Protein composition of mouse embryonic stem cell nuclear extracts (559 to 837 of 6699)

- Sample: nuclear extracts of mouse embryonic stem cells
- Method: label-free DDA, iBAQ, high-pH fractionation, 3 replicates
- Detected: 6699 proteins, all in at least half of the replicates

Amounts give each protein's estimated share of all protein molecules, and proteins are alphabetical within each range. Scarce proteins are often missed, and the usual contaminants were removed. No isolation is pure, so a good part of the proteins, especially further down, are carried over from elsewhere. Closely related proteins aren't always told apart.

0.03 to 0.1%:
- ATP-binding cassette sub-family E member 1 (Abce1) — usual location: cytoplasm and mitochondrion
- Apoptosis-inducing factor 1, mitochondrial (Aifm1) — usual location: mitochondrion and cytoplasm
- Acidic leucine-rich nuclear phosphoprotein 32 family member B (Anp32b) — usual location: nucleus
- Annexin A11 (Anxa11) — usual location: cytoplasm and melanosome
- AP-2 complex subunit beta (Ap2b1) — usual location: cell membrane and membrane
- Arginine and glutamate-rich protein 1 (Arglu1) — usual location: nucleus and chromosome
- AT-rich interactive domain-containing protein 1A (Arid1a) — usual location: nucleus
- Actin-related protein 2/3 complex subunit 3 (Arpc3) — usual location: cytoplasm and cytoskeleton
- ATP synthase F(0) complex subunit e, mitochondrial (Atp5me) — usual location: mitochondrion
- Ataxin-2-like protein (Atxn2l) — usual location: membrane and cytoplasm
- Bystin (Bysl) — usual location: cytoplasm and nucleus
- Calnexin (Canx) — usual location: endoplasmic reticulum and mitochondrion
- Cell division cycle and apoptosis regulator protein 1 (Ccar1) — usual location: cytoplasm and perinuclear region
- T-complex protein 1 subunit delta (Cct4) — usual location: cytoplasm and melanosome
- T-complex protein 1 subunit epsilon (Cct5) — usual location: cytoplasm and cytoskeleton
- T-complex protein 1 subunit zeta (Cct6a) — usual location: cytoplasm
- Parafibromin (Cdc73) — usual location: nucleus
- Cytochrome c oxidase subunit 5B, mitochondrial (Cox5b) — usual location: mitochondrion
- Beta-catenin-like protein 1 (Ctnnbl1) — usual location: nucleus
- Dolichyl-diphosphooligosaccharide--protein glycosyltransferase 48 kDa subunit (Ddost) — usual location: endoplasmic reticulum
- ATP-dependent RNA helicase DDX1 (Ddx1) — usual location: nucleus and cytoplasm
- Probable ATP-dependent RNA helicase DDX52 (Ddx52) — usual location: nucleus and nucleolus
- Probable ATP-dependent RNA helicase DDX6 (Ddx6) — usual location: cytoplasm and p-body
- DnaJ homolog subfamily C member 11 (Dnajc11) — usual location: mitochondrion
- Zinc finger protein ubi-d4 (Dpf2) — usual location: nucleus and cytoplasm
- Developmental pluripotency-associated protein 2 (Dppa2) — usual location: nucleus
- Polycomb protein EED (Eed) — usual location: nucleus and chromosome
- Eukaryotic translation initiation factor 2 subunit 3, X-linked (Eif2s3x/Eif2s3y) — usual location: cytoplasm and cytosol
- Eukaryotic translation initiation factor 3 subunit B (Eif3b) — usual location: cytoplasm and stress granule
- Eukaryotic translation initiation factor 3 subunit C (Eif3c) — usual location: cytoplasm
- Eukaryotic translation initiation factor 3 subunit F (Eif3f) — usual location: cytoplasm
- Eukaryotic translation initiation factor 3 subunit G (Eif3g) — usual location: cytoplasm and nucleus
- Eukaryotic translation initiation factor 4B (Eif4b)
- Erlin-2 (Erlin2) — usual location: endoplasmic reticulum
- Phenylalanine--tRNA ligase alpha subunit (Farsa) — usual location: cytoplasm
- Flap endonuclease 1 (Fen1) — usual location: nucleus and nucleolus
- Pre-mRNA 3'-end-processing factor FIP1 (Fip1l1) — usual location: nucleus
- Filamin-B (Flnb) — usual location: cytoplasm and cell cortex
- Glutamate dehydrogenase 1, mitochondrial (Glud1) — usual location: mitochondrion and endoplasmic reticulum
- HEAT repeat-containing protein 1 (Heatr1)
- 3-hydroxyacyl-CoA dehydrogenase type-2 (Hsd17b10) — usual location: mitochondrion
- 10 kDa heat shock protein, mitochondrial (Hspe1) — usual location: mitochondrion
- Alpha-internexin (Ina)
- Inner centromere protein (Incenp) — usual location: chromosome and centromere
- Protein Jumonji (Jarid2) — usual location: nucleus
- Histone acetyltransferase KAT7 (Kat7) — usual location: nucleus and chromosome
- Kinesin-like protein KIF20A (Kif20a) — usual location: Golgi and cytoplasm
- Kinesin-like protein KIFC1 (Kifc1) — usual location: nucleus and cytoplasm
- MORC family CW-type zinc finger protein 3 (Morc3) — usual location: nucleus and nucleoplasm
- Exosome RNA helicase MTR4 (Mtrex) — usual location: nucleus and nucleoplasm
- Myosin-9 (Myh9) — usual location: cytoplasm and cytoskeleton
- NADH-ubiquinone oxidoreductase 75 kDa subunit, mitochondrial (Ndufs1) — usual location: mitochondrion
- Nucleolar complex protein 3 homolog (Noc3l) — usual location: nucleus and nucleolus
- Nucleolar protein 10 (Nol10) — usual location: nucleus and nucleolus
- FMR1-interacting protein NUFIP2 (Nufip2) — usual location: nucleus and cytoplasm
- Nuclear pore complex protein Nup133 (Nup133) — usual location: nucleus and nuclear pore complex
- Nuclear pore complex protein Nup214 (Nup214) — usual location: nucleus and nuclear pore complex
- Nucleoporin Nup43 (Nup43) — usual location: chromosome and centromere
- Nuclear pore complex protein Nup54 (Nup54) — usual location: nucleus and nuclear pore complex
- Nuclear RNA export factor 1 (Nxf1) — usual location: nucleus and nucleoplasm
- UDP-N-acetylglucosamine--peptide N-acetylglucosaminyltransferase 110 kDa subunit (Ogt) — usual location: cytoplasm and nucleus
- Sister chromatid cohesion protein PDS5 homolog A (Pds5a) — usual location: nucleus
- Nuclear inhibitor of protein phosphatase 1 (Ppp1r8) — usual location: nucleus
- Pre-mRNA-processing factor 6 (Prpf6) — usual location: nucleus and nucleoplasm
- Uncharacterized protein C11orf98 homolog (Q9D937)
- Double-strand-break repair protein rad21 homolog (Rad21) — usual location: nucleus and chromosome
- E3 SUMO-protein ligase RanBP2 (Ranbp2) — usual location: nucleus and nuclear pore complex
- RNA-binding protein with multiple splicing (Rbpms) — usual location: nucleus and cytoplasm
- RNA 3'-terminal phosphate cyclase-like protein (Rcl1) — usual location: nucleus and nucleolus
- Regulation of nuclear pre-mRNA domain-containing protein 1B (Rprd1b) — usual location: nucleus
- Active regulator of SIRT1 (Rps19bp1) — usual location: nucleus and nucleolus
- RRP15-like protein (Rrp15)
- RING1 and YY1-binding protein (Rybp) — usual location: nucleus and cytoplasm
- Protein transport protein Sec61 subunit gamma (Sec61g) — usual location: endoplasmic reticulum
- Septin-2 (Septin2) — usual location: cytoplasm and cytoskeleton
- SAFB-like transcription modulator (Sltm) — usual location: nucleus
- Transcription factor SOX-2 (Sox2) — usual location: nucleus and cytoplasm
- Protein SSXT (Ss18) — usual location: nucleus
- Translocon-associated protein subunit alpha (Ssr1) — usual location: endoplasmic reticulum
- Tight junction protein 2 (Tjp2) — usual location: cell junction and adherens junction
- Transmembrane emp24 domain-containing protein 10 (Tmed10) — usual location: endoplasmic reticulum and Golgi
- E3 ubiquitin-protein ligase UHRF1 (Uhrf1) — usual location: nucleus
- Ubiquitin carboxyl-terminal hydrolase 39 (Usp39) — usual location: nucleus
- Vasodilator-stimulated phosphoprotein (Vasp) — usual location: cytoplasm and cytoskeleton
- WD repeat-containing protein 3 (Wdr3) — usual location: nucleus and nucleolus
- 14-3-3 protein gamma (Ywhag) — usual location: cytoplasm and cytosol
- Zinc finger and SCAN domain-containing protein 10 (Zscan10) — usual location: nucleus

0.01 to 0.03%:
- Alpha-actinin-4 (Actn4) — usual location: nucleus and cytoplasm
- Actin-related protein 3 (Actr3) — usual location: cytoplasm and cytoskeleton
- Protein ELYS (Ahctf1) — usual location: chromosome and centromere
- A-kinase anchor protein 1, mitochondrial (Akap1) — usual location: mitochondrion and endoplasmic reticulum
- Actin-related protein 2/3 complex subunit 2 (Arpc2) — usual location: cytoplasm and cytoskeleton
- Outer mitochondrial transmembrane helix translocase (Atad1) — usual location: mitochondrion and peroxisome
- Sarcoplasmic/endoplasmic reticulum calcium ATPase 2 (Atp2a2) — usual location: endoplasmic reticulum and sarcoplasmic reticulum membrane
- ATP synthase F(0) complex subunit g, mitochondrial (Atp5mg) — usual location: mitochondrion
- BPTF-associated chromatin complex component 1 (Bacc1) — usual location: nucleus
- Tyrosine-protein kinase BAZ1B (Baz1b) — usual location: nucleus
- Calreticulin (Calr) — usual location: endoplasmic reticulum and cytoplasm
- Coiled-coil domain-containing protein 12 (Ccdc12)
- PAT complex subunit CCDC47 (Ccdc47) — usual location: endoplasmic reticulum and rough endoplasmic reticulum membrane
- T-complex protein 1 subunit gamma (Cct3) — usual location: cytoplasm
- T-complex protein 1 subunit theta (Cct8) — usual location: cytoplasm and cytoskeleton
- CD2 antigen cytoplasmic tail-binding protein 2 (Cd2bp2) — usual location: cytoplasm and nucleus
- Protein CDV3 (Cdv3) — usual location: cytoplasm
- Centromere protein V (Cenpv) — usual location: chromosome and centromere
- Chromosome alignment-maintaining phosphoprotein 1 (Champ1) — usual location: nucleus and chromosome
- Mitochondrial intermembrane space import and assembly protein 40 (Chchd4) — usual location: mitochondrion
- Cholesin (Chlsn) — usual location: secreted
- Cytoskeleton-associated protein 2 (Ckap2) — usual location: cytoplasm and cytoskeleton
- Cytoskeleton-associated protein 4 (Ckap4) — usual location: endoplasmic reticulum and cell membrane
- Clathrin light chain A (Clta) — usual location: cytoplasmic vesicle membrane and membrane
- Coronin-1B (Coro1b) — usual location: cytoplasm and cytoskeleton
- Cytochrome c oxidase subunit 7A2, mitochondrial (Cox7a2) — usual location: mitochondrion
- Citrate synthase, mitochondrial (Cs) — usual location: mitochondrion
- Cleavage stimulation factor subunit 3 (Cstf3) — usual location: nucleus
- Catenin delta-1 (Ctnnd1) — usual location: cell junction and adherens junction
- Spliceosome-associated protein CWC27 homolog (Cwc27) — usual location: nucleus
- NADH-cytochrome b5 reductase 3 (Cyb5r3) — usual location: endoplasmic reticulum and mitochondrion
- DDB1- and CUL4-associated factor 13 (Dcaf13) — usual location: nucleus and nucleolus
- Dynactin subunit 2 (Dctn2) — usual location: cytoplasm and cytoskeleton
- Probable ATP-dependent RNA helicase DDX10 (Ddx10) — usual location: cytoplasm and nucleus
- ATP-dependent RNA helicase DDX54 (Ddx54) — usual location: nucleus and nucleolus
- Density-regulated protein (Denr) — usual location: cytoplasm
- Death-inducer obliterator 1 (Dido1) — usual location: cytoplasm and nucleus
- Dimethyladenosine transferase (Dimt1) — usual location: nucleus and nucleoplasm
- Exosome complex exonuclease RRP44 (Dis3) — usual location: cytoplasm and nucleus
- Dihydrolipoyl dehydrogenase, mitochondrial (Dld) — usual location: mitochondrion and nucleus
- Enoyl-CoA hydratase, mitochondrial (Echs1) — usual location: mitochondrion
- Enhancer of mRNA-decapping protein 4 (Edc4) — usual location: cytoplasm and p-body
- Endothelial differentiation-related factor 1 (Edf1) — usual location: cytoplasm and nucleus
- Eukaryotic translation initiation factor 2A (Eif2a)
- Eukaryotic translation initiation factor 2 subunit 1 (Eif2s1) — usual location: cytoplasm and stress granule
- Eukaryotic translation initiation factor 3 subunit D (Eif3d) — usual location: cytoplasm
- Eukaryotic translation initiation factor 3 subunit E (Eif3e) — usual location: cytoplasm and nucleus
- Eukaryotic translation initiation factor 3 subunit H (Eif3h) — usual location: cytoplasm
- Eukaryotic translation initiation factor 3 subunit J-B (Eif3j2) — usual location: cytoplasm
- Eukaryotic translation initiation factor 3 subunit L (Eif3l) — usual location: cytoplasm
- Eukaryotic translation initiation factor 3 subunit M (Eif3m) — usual location: cytoplasm
- Eukaryotic translation initiation factor 4, gamma 1 (Eif4g1)
- Ribosomal RNA small subunit methyltransferase NEP1 (Emg1) — usual location: nucleus and nucleolus
- ESF1 homolog (Esf1) — usual location: nucleus and nucleolus
- Exosome complex component RRP40 (Exosc3) — usual location: cytoplasm and nucleus
- Exosome complex component RRP43 (Exosc8) — usual location: cytoplasm and nucleus
- Histone-lysine N-methyltransferase EZH2 (Ezh2) — usual location: nucleus and chromosome
- Protein FAM162A (Fam162a) — usual location: mitochondrion
- Phenylalanine--tRNA ligase beta subunit (Farsb) — usual location: cytoplasm
- rRNA-processing protein FCF1 homolog (Fcf1) — usual location: nucleus and nucleolus
- Protein FRG1 (Frg1) — usual location: nucleus and cajal body
- 40S small subunit processome assembly factor 1 (Fsaf1) — usual location: chromosome and nucleus
- Cytokine-like nuclear factor N-PAC (Glyr1) — usual location: nucleus and chromosome
- Guanine nucleotide-binding protein G(I)/G(S)/G(T) subunit beta-1 (Gnb1)
- Glutamate-rich WD repeat-containing protein 1 (Grwd1) — usual location: nucleus and nucleolus
- Histone H2B type 1-F/J/L (H2bc7) — usual location: nucleus and chromosome
- Trifunctional enzyme subunit alpha, mitochondrial (Hadha) — usual location: mitochondrion
- Hepatoma-derived growth factor-related protein 2 (Hdgfl2) — usual location: cytoplasm and nucleus
- Vigilin (Hdlbp) — usual location: cytoplasm and nucleus
- Heme oxygenase 1 (Hmox1) — usual location: endoplasmic reticulum
- Heat shock 70 kDa protein 4 (Hspa4) — usual location: cytoplasm
- Insulin-like growth factor 2 mRNA-binding protein 3 (Igf2bp3) — usual location: nucleus and cytoplasm
- Protein Jade-1 (Jade1) — usual location: nucleus and chromosome
- Lysine-specific histone demethylase 1A (Kdm1a) — usual location: nucleus and chromosome
- Kinesin-like protein KIF2C (Kif2c) — usual location: cytoplasm and cytoskeleton
- Lysine-rich nucleolar protein 1 (Knop1) — usual location: nucleus and nucleolus
- Protein KRI1 homolog (Kri1)
- Keratin, type I cytoskeletal 18 (Krt18) — usual location: nucleus and cytoplasm
- Kinectin (Ktn1) — usual location: endoplasmic reticulum
- La-related protein 7 (Larp7) — usual location: nucleus and nucleoplasm
- Ribosomal biogenesis protein LAS1L (Las1l) — usual location: nucleus and nucleolus
- LIM and SH3 domain protein 1 (Lasp1) — usual location: cytoplasm and cell cortex
- Protein LLP homolog (Llph) — usual location: nucleus and nucleolus
- Leucine-rich PPR motif-containing protein, mitochondrial (Lrpprc) — usual location: mitochondrion and nucleus
- U6 snRNA-associated Sm-like protein LSm3 (Lsm3) — usual location: nucleus
- U6 snRNA-associated Sm-like protein LSm4 (Lsm4) — usual location: nucleus
- Microtubule-associated protein 4 (Map4) — usual location: cytoplasm and cytoskeleton
- Microtubule-associated protein RP/EB family member 1 (Mapre1) — usual location: cytoplasm and cytoskeleton
- Malignant T-cell-amplified sequence 1 (Mcts1) — usual location: cytoplasm
- Mediator of DNA damage checkpoint protein 1 (Mdc1) — usual location: nucleus and chromosome
- MRG/MORF4L-binding protein (Mrgbp) — usual location: nucleus
- Large ribosomal subunit protein mL40 (Mrpl40) — usual location: mitochondrion
- Small ribosomal subunit protein mS31 (Mrps31) — usual location: mitochondrion
- Protein LYRIC (Mtdh) — usual location: endoplasmic reticulum and nucleus
- Metal-response element-binding transcription factor 2 (Mtf2) — usual location: nucleus
- C-1-tetrahydrofolate synthase, cytoplasmic (Mthfd1) — usual location: cytoplasm
- Myosin-10 (Myh10) — usual location: cell projection and lamellipodium
- Myosin, light chain 12A, regulatory, non-sarcomeric (Myl12a)
- Nucleus accumbens-associated protein 1 (Nacc1) — usual location: nucleus and cytoplasm
- Nuclear autoantigenic sperm protein (Nasp) — usual location: cytoplasm and nucleus
- Nuclear receptor coactivator 5 (Ncoa5) — usual location: nucleus
- Cytochrome c oxidase subunit NDUFA4 (Ndufa4) — usual location: mitochondrion
- NADH dehydrogenase [ubiquinone] 1 alpha subcomplex subunit 8 (Ndufa8) — usual location: mitochondrion
- NADH dehydrogenase [ubiquinone] 1 beta subcomplex subunit 4 (Ndufb4) — usual location: mitochondrion
- NADH dehydrogenase [ubiquinone] 1 subunit C2 (Ndufc2) — usual location: mitochondrion
- NADH dehydrogenase [ubiquinone] flavoprotein 1, mitochondrial (Ndufv1) — usual location: mitochondrion
- Nucleolar complex protein 2 homolog (Noc2l) — usual location: nucleus and nucleoplasm
- Nucleolar complex protein 4 homolog (Noc4l) — usual location: nucleus and nucleolus
- Nucleolar protein 11 (Nol11) — usual location: nucleus and nucleolus
- Nucleolar protein 6 (Nol6) — usual location: nucleus and nucleolus
- Nucleolar protein 8 (Nol8) — usual location: nucleus and nucleolus
- Polynucleotide 5'-hydroxyl-kinase NOL9 (Nol9) — usual location: nucleus and nucleolus
- H/ACA ribonucleoprotein complex subunit 3 (Nop10) — usual location: nucleus and nucleolus
- Cleavage and polyadenylation specificity factor subunit 5 (Nudt21) — usual location: nucleus and cytoplasm
- Nuclear pore complex protein Nup107 (Nup107) — usual location: nucleus and nuclear pore complex
- Nucleoporin Nup37 (Nup37) — usual location: chromosome and centromere
- Nucleoporin p58/p45 (Nup58) — usual location: nucleus and nuclear pore complex
- Polyadenylate-binding protein (Pabpc4)
- RNA polymerase II-associated factor 1 homolog (Paf1) — usual location: nucleus
- p21-activated protein kinase-interacting protein 1 (Pak1ip1) — usual location: nucleus and nucleolus
- 28 kDa heat- and acid-stable phosphoprotein (Pdap1)
- Profilin-1 (Pfn1) — usual location: cytoplasm and cytoskeleton
- Phosphoglycerate kinase 1 (Pgk1) — usual location: cytoplasm and cytosol
- Phosphatidylinositol-binding clathrin assembly protein (Picalm) — usual location: cell membrane and membrane
- Pyruvate kinase PKM (Pkm) — usual location: cytoplasm and nucleus
- Plectin (Plec) — usual location: cytoplasm and cytoskeleton
- Polyribonucleotide nucleotidyltransferase 1, mitochondrial (Pnpt1) — usual location: cytoplasm and mitochondrion
- DNA-directed RNA polymerase II subunit RPB1 (Polr2a) — usual location: nucleus and cytoplasm
- DNA-directed RNA polymerase II subunit RPB3 (Polr2c) — usual location: nucleus
- POU domain, class 2, transcription factor 1 (Pou2f1) — usual location: nucleus
- Peptidyl-prolyl cis-trans isomerase-like 1 (Ppil1) — usual location: nucleus
- Serine/threonine-protein phosphatase 1 regulatory subunit 10 (Ppp1r10) — usual location: nucleus and chromosome
- Polyglutamine-binding protein 1 (Pqbp1) — usual location: nucleus and cytoplasmic granule
- U4/U6 small nuclear ribonucleoprotein Prp31 (Prpf31) — usual location: nucleus and cajal body
- U4/U6 small nuclear ribonucleoprotein Prp4 (Prpf4) — usual location: nucleus
- Prothymosin alpha (Ptma) — usual location: nucleus
- KH domain-containing RNA-binding protein QKI (Qki) — usual location: cytoplasm and nucleus
- DNA repair protein RAD50 (Rad50) — usual location: nucleus and chromosome
- Ran-specific GTPase-activating protein (Ranbp1)
- Ras-related protein Rap-1b (Rap1b) — usual location: cell membrane and cytoplasm
- RNA-binding protein 10 (Rbm10) — usual location: nucleus
- Probable RNA-binding protein 19 (Rbm19) — usual location: nucleus and nucleolus
- Recombining binding protein suppressor of hairless (Rbpj) — usual location: nucleus and cytoplasm
- REST corepressor 2 (Rcor2) — usual location: nucleus
- Reduced expression 2 (Rex2)
- Replication factor C subunit 2 (Rfc2) — usual location: nucleus
- Replication factor C subunit 4 (Rfc4) — usual location: nucleus
- Replication factor C subunit 5 (Rfc5) — usual location: nucleus
- Large ribosomal subunit protein eL33 (Rpl35a) — usual location: cytoplasm
- Ribonuclease P protein subunit p30 (Rpp30) — usual location: nucleus and nucleolus
- Small ribosomal subunit protein uS14 (Rps29) — usual location: cytoplasm and cytosol
- RNA transcription, translation and transport factor protein (RTRAF) — usual location: nucleus and cytoplasm
- Protein SDA1 homolog (Sdad1) — usual location: nucleus and nucleolus
- Splicing factor 3B subunit 5 (Sf3b5) — usual location: nucleus
- Sideroflexin-1 (Sfxn1) — usual location: mitochondrion
- Electrogenic aspartate/glutamate antiporter SLC25A13, mitochondrial (Slc25a13) — usual location: mitochondrion
- Solute carrier family 2, facilitated glucose transporter member 3 (Slc2a3) — usual location: cell membrane and perikaryon
- SWI/SNF-related matrix-associated actin-dependent regulator of chromatin subfamily A containing DEAD/H box 1 (Smarcad1) — usual location: nucleus and chromosome
- SWI/SNF-related matrix-associated actin-dependent regulator of chromatin subfamily B member 1 (Smarcb1) — usual location: nucleus
- Structural maintenance of chromosomes protein 2 (Smc2) — usual location: nucleus and cytoplasm
- Survival of motor neuron-related-splicing factor 30 (Smndc1) — usual location: nucleus and cajal body
- Small nuclear ribonucleoprotein F (Snrpf) — usual location: cytoplasm and cytosol
- Protein SON (Son) — usual location: nucleus
- Transcription factor Sp1 (Sp1) — usual location: nucleus and cytoplasm
- Splicing regulatory glutamine/lysine-rich protein 1 (Srek1) — usual location: nucleus
- Serum response factor-binding protein 1 (Srfbp1) — usual location: cytoplasm and perinuclear region
- Single-stranded DNA-binding protein, mitochondrial (Ssbp1) — usual location: mitochondrion
- Sin3 histone deacetylase corepressor complex component SDS3 (Suds3) — usual location: nucleus
- Transcription elongation factor SPT5 (Supt5h) — usual location: nucleus
- T-complex protein 1 subunit alpha (Tcp1) — usual location: cytoplasm and cytosol
- L-threonine 3-dehydrogenase, mitochondrial (Tdh) — usual location: mitochondrion
- Mitochondrial import inner membrane translocase subunit Tim13 (Timm13) — usual location: mitochondrion
- Mitochondrial import inner membrane translocase subunit TIM50 (Timm50) — usual location: mitochondrion
- Translation machinery-associated protein 16 (Tma16) — usual location: nucleus
- Dolichyl-diphosphooligosaccharide--protein glycosyltransferase subunit TMEM258 (Tmem258) — usual location: membrane and endoplasmic reticulum
- E3 ubiquitin-protein ligase TRIP12 (Trip12) — usual location: nucleus and nucleoplasm
- Ubiquitin-associated protein 2-like (Ubap2l) — usual location: nucleus and chromosome
- Cytochrome b-c1 complex subunit 7 (Uqcrb) — usual location: mitochondrion
- Cytochrome b-c1 complex subunit Rieske, mitochondrial (Uqcrfs1) — usual location: mitochondrion
- Cytochrome b-c1 complex subunit 6, mitochondrial (Uqcrh) — usual location: mitochondrion
- U3 small nucleolar RNA-associated protein 15 homolog (Utp15) — usual location: nucleus and nucleolus
- Small subunit processome component 20 homolog (Utp20) — usual location: nucleus and nucleolus
- U3 small nucleolar RNA-associated protein 6 homolog (Utp6) — usual location: nucleus and nucleolus
- WD repeat domain 36 (Wdr36)
- WD repeat-containing protein 75 (Wdr75) — usual location: nucleus and nucleolus
- Pre-mRNA-splicing regulator WTAP (Wtap) — usual location: nucleus and nucleoplasm
- 14-3-3 protein eta (Ywhah) — usual location: cytoplasm
- 14-3-3 protein theta (Ywhaq) — usual location: cytoplasm
- Zinc finger CCCH domain-containing protein 11A (Zc3h11a) — usual location: nucleus
- Zinc finger CCCH domain-containing protein 18 (Zc3h18) — usual location: nucleus
- Zinc finger protein 281 (Znf281) — usual location: nucleus
- Zinc finger protein 512 (Znf512) — usual location: nucleus